# Proteins co-purifying with GFP-tagged metacaspase 3 from well-watered Arabidopsis thaliana plants

Metacaspases are plant cysteine proteases distantly related to animal caspases; they cleave substrates after arginine or lysine. Three-week-old well-watered plants overexpressing Arabidopsis metacaspase 3 (AtMC3) fused to GFP were extracted, and the fusion protein was captured with anti-GFP magnetic beads. The same pull-down from wild-type plants, which carry no GFP fusion, served as the background control.

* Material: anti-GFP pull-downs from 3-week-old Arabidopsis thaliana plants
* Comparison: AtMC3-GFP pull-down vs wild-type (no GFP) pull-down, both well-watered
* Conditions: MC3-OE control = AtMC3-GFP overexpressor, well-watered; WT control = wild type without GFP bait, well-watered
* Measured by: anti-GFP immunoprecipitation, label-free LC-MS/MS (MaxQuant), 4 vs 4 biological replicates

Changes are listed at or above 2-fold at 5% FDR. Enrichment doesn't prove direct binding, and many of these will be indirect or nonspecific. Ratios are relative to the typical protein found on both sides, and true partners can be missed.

Of 725 proteins compared, 114 were enriched.

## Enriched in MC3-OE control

| Gene | Description | Fold change | Consistent replicates |
| --- | --- | --- | --- |
| AMC3 | Metacaspase-3 | 200x | 4/4 |
| TOC159 | Translocase of chloroplast 159, chloroplastic | 34x | 4/4 |
| At4g34450 | Coatomer subunit gamma | 20x | 4/4 |
| CPN60 | Chaperonin CPN60, mitochondrial | 17x | 4/4 |
| P5CSA | Delta-1-pyrroline-5-carboxylate synthase A | 16x | 4/4 |
| HSP90-5 | Heat shock protein 90-5, chloroplastic | 14x | 4/4 |
| At1g30630 | Coatomer subunit epsilon-1 | 14x | 4/4 |
| MED24.18 | Thioredoxin family protein | 12x | 4/4 |
| RPT2A/RPT2B | 26S proteasome regulatory subunit 4 homolog A | 11x | 4/4 |
| VHA-D | V-type proton ATPase subunit D | 11x | 4/4 |
| LEA26 | At2g44060 | 11x | 4/4 |
| TIF4A-2 | Eukaryotic initiation factor 4A-2 | 10x | 4/4 |
| VHA-H | V-type proton ATPase subunit H | 10x | 4/4 |
| RPT5A/RPT5B | 26S proteasome regulatory subunit 6A homolog A | 9.8x | 4/4 |
| OSCA3.1 | Hyperosmolality-gated Ca2+ permeable channel 3.1 | 8.3x | 4/4 |
| ABCG36 | ABC transporter G family member 36 | 7.8x | 4/4 |
| NMT2 | Phosphoethanolamine N-methyltransferase 2 | 7.7x | 4/4 |
| RPT1A | 26S proteasome regulatory subunit 7 homolog A | 7.4x | 4/4 |
| At1g57720 | Probable elongation factor 1-gamma 2 | 7x | 4/4 |
| CYT1 | Mannose-1-phosphate guanylyltransferase 1 | 6.8x | 4/4 |
| PHB3/PHB4 | Prohibitin-3, mitochondrial | 6.7x | 4/4 |
| psaA | Photosystem I P700 chlorophyll a apoprotein A1 | 6.5x | 4/4 |
| RAN1/RAN3/RAN2 | GTP-binding nuclear protein Ran-1 | 6.3x | 4/4 |
| CYP74A | Allene oxide synthase, chloroplastic | 6.1x | 4/4 |
| CRD1 | Magnesium-protoporphyrin IX monomethyl ester [oxidative] cyclase, chloroplastic | 6.1x | 4/4 |
| At4g31490/At4g31480 | Coatomer subunit beta-2 | 6x | 4/4 |
| CHC1 | Clathrin heavy chain 1 | 5.9x | 4/4 |
| PSAD2/psaD1 | Photosystem I reaction center subunit II-2, chloroplastic | 5.9x | 4/4 |
| HCF244 | Protein HIGH CHLOROPHYLL FLUORESCENCE PHENOTYPE 244, chloroplastic | 5.9x | 4/4 |
| KETCH1 | ARM repeat superfamily protein | 5.7x | 4/4 |
| LHCB4.3 | Chlorophyll a-b binding protein CP29.3, chloroplastic | 5.4x | 4/4 |
| ATJ3 | Chaperone protein dnaJ 3 | 5.2x | 4/4 |
| ndhH | NAD(P)H-quinone oxidoreductase subunit H, chloroplastic | 5.2x | 4/4 |
| CHC2 | Clathrin heavy chain 2 | 5.2x | 4/4 |
| HIR3 | Hypersensitive-induced response protein 3 | 4.8x | 4/4 |
| At1g23190 | Probable phosphoglucomutase, cytoplasmic 1 | 4.8x | 4/4 |
| At2g21390 | Coatomer subunit alpha-2 | 4.7x | 4/4 |
| CML13 | Probable calcium-binding protein CML13 | 4.7x | 4/4 |
| RPE | Ribulose-5-phosphate-3-epimerase, chloroplastic | 4.7x | 4/4 |
| CAS | Exportin-2 | 4.7x | 4/4 |
| At5g08670/At5g08690/At5g08680 | ATP synthase subunit beta-1, mitochondrial | 4.6x | 4/4 |
| CLPR1 | ATP-dependent Clp protease proteolytic subunit-related protein 1, chloroplastic | 4.5x | 4/4 |
| BCA4 | Beta carbonic anhydrase 4 | 4.4x | 4/4 |
| atpF | ATP synthase subunit b, chloroplastic | 4.4x | 4/4 |
| HSP70-2/HSP70-18 | Heat shock 70 kDa protein 2 | 4.3x | 4/4 |
| LOX2 | Lipoxygenase 2, chloroplastic | 4.3x | 4/4 |
| petA | Cytochrome f | 4.2x | 4/4 |
| DIT1 | Dicarboxylate transporter 1, chloroplastic | 4.2x | 4/4 |
| DTC | Mitochondrial dicarboxylate/tricarboxylate transporter DTC | 4.2x | 4/4 |
| MTHFR1/MTHFR2 | Methylenetetrahydrofolate reductase (NADH) 1 | 4.2x | 4/4 |
| SPP2 | Probable sucrose-phosphatase 2 | 4.1x | 4/4 |
| RPN1A | 26S proteasome non-ATPase regulatory subunit 2 homolog A | 4.1x | 4/4 |
| AHA11 | ATPase 11, plasma membrane-type | 4.1x | 4/4 |
| HCF136 | Photosystem II stability/assembly factor HCF136, chloroplastic | 4.1x | 4/4 |
| CAT3 | Catalase-3 | 4x | 4/4 |
| PPC2 | Phosphoenolpyruvate carboxylase 2 | 4x | 4/4 |
| GRF3/GRF5 | 14-3-3-like protein GF14 psi | 4x | 4/4 |
| At2g34250 | AT2G34250 protein | 4x | 4/4 |
| VHA-a3 | V-type proton ATPase subunit a3 | 3.9x | 4/4 |
| PGRL1A | PGR5-like protein 1A, chloroplastic | 3.8x | 4/4 |
| VTE3 | 2-methyl-6-phytyl-1,4-hydroquinone methyltransferase, chloroplastic | 3.8x | 4/4 |
| RPT3 | 26S proteasome regulatory subunit 6B homolog | 3.8x | 4/4 |
| TIC110 | Protein TIC110, chloroplastic | 3.7x | 4/4 |
| MPT3 | Mitochondrial phosphate carrier protein 3, mitochondrial | 3.7x | 4/4 |
| BOU | Mitochondrial carnitine/acylcarnitine carrier-like protein | 3.7x | 4/4 |
| HSP90-2 | Heat shock protein 90-2 | 3.6x | 4/4 |
| FTSZ2-1 | Cell division protein FtsZ homolog 2-1, chloroplastic | 3.6x | 4/4 |
| XTH4 | Xyloglucan endotransglucosylase/hydrolase protein 4 | 3.5x | 4/4 |
| PSB33 | Rieske (2Fe-2S) domain-containing protein | 3.4x | 4/4 |
| EIF4A1/TIF4A-3 | Eukaryotic initiation factor 4A-1 | 3.4x | 4/4 |
| VHA-A | V-type proton ATPase catalytic subunit A | 3.3x | 4/4 |
| RER4 | Protein RETICULATA-RELATED 4, chloroplastic | 3.3x | 4/4 |
| VHA-C | V-type proton ATPase subunit C | 3.3x | 4/4 |
| At1g73110 | Ribulose bisphosphate carboxylase/oxygenase activase, chloroplastic | 3.3x | 4/4 |
| CHLP | Geranylgeranyl diphosphate reductase, chloroplastic | 3.2x | 4/4 |
| VHA-E1 | V-type proton ATPase subunit E1 | 3.2x | 4/4 |
| GSTF9 | Glutathione S-transferase F9 | 3.1x | 4/4 |
| CAT2 | Catalase-2 | 3.1x | 4/4 |
| At3g47520 | Malate dehydrogenase, chloroplastic | 3.1x | 4/4 |
| At5g05010 | Coatomer subunit delta | 3.1x | 4/4 |
| CLPC1/CLPC2 | Chaperone protein ClpC1, chloroplastic | 3x | 4/4 |
| At5g19370 | Rhodanese-like/PpiC domain-containing protein 12, chloroplastic | 3x | 4/4 |
| STR4 | Rhodanese-like domain-containing protein 4, chloroplastic | 3x | 4/4 |
| VHA-B1/VHA-B3 | V-type proton ATPase subunit B1 | 2.9x | 4/4 |
| psbE | Cytochrome b559 subunit alpha | 2.9x | 4/4 |
| GRF1 | 14-3-3-like protein GF14 chi | 2.9x | 4/4 |
| TUBB5 | Tubulin beta-5 chain | 2.8x | 4/4 |
| TIC214 | Protein TIC 214 | 2.8x | 4/4 |
| psbA | Photosystem II protein D1 | 2.8x | 4/4 |
| METK3 | S-adenosylmethionine synthase 3 | 2.7x | 4/4 |
| LOS1 | Elongation factor 2 | 2.7x | 4/4 |
| LHCA3 | Photosystem I chlorophyll a/b-binding protein 3-1, chloroplastic | 2.6x | 4/4 |
| PSAL | Photosystem I reaction center subunit XI, chloroplastic | 2.6x | 4/4 |
| psbD | Photosystem II D2 protein | 2.6x | 4/4 |
| NIT1 | Nitrilase 1 | 2.6x | 4/4 |
| PTAC16 | Protein PLASTID TRANSCRIPTIONALLY ACTIVE 16, chloroplastic | 2.5x | 4/4 |
| TUBB4 | Tubulin beta-4 chain | 2.5x | 4/4 |
| TUBB7 | Tubulin beta-7 chain | 2.5x | 4/4 |
| TUBB6 | Tubulin beta-6 chain | 2.4x | 4/4 |
| LHCB4.2 | Chlorophyll a-b binding protein CP29.2, chloroplastic | 2.3x | 4/4 |
| psbB | Photosystem II CP47 reaction center protein | 2.3x | 4/4 |
| rps3 | Small ribosomal subunit protein uS3c | 2.3x | 4/4 |
| ACT8/ACT2 | Actin-8 | 2.2x | 4/4 |
| psbC | Photosystem II CP43 reaction center protein | 2.2x | 4/4 |
| ARF2-A/ARF1/ARF2-B | ADP-ribosylation factor 2-A | 2.2x | 4/4 |
| AAC1 | ADP,ATP carrier protein 1, mitochondrial | 2.2x | 4/4 |
| RCA | Ribulose bisphosphate carboxylase/oxygenase activase, chloroplastic | 2.2x | 4/4 |
| TUBB3/TUBB2 | Tubulin beta-3 chain | 2.1x | 4/4 |
| accD | Acetyl-coenzyme A carboxylase carboxyl transferase subunit beta, chloroplastic | 2.1x | 4/4 |
| OEP161 | Outer envelope pore protein 16-1, chloroplastic | 2.1x | 4/4 |
| GAPC1 | Glyceraldehyde-3-phosphate dehydrogenase GAPC1, cytosolic | 2.1x | 4/4 |
| RD21A | Cysteine proteinase RD21A | 2x | 4/4 |

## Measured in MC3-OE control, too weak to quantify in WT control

| Gene | Description | Replicates detected |
| --- | --- | --- |
| ILA | Protein ILITYHIA | 4/4 |
| At1g02150 | Pentatricopeptide repeat-containing protein At1g02150 | 4/4 |

Besides the bait itself, several 26S proteasome regulatory ATPases (RPT1A, RPT2A, RPT5A), coatomer subunits and vacuolar ATPase subunits co-purify. Because the control carries no free GFP, proteins that bind GFP or merely reflect overexpression cannot be told apart from true partners of metacaspase 3. Abundant chloroplast proteins such as photosystem subunits and Rubisco activase are common background in plant pull-downs.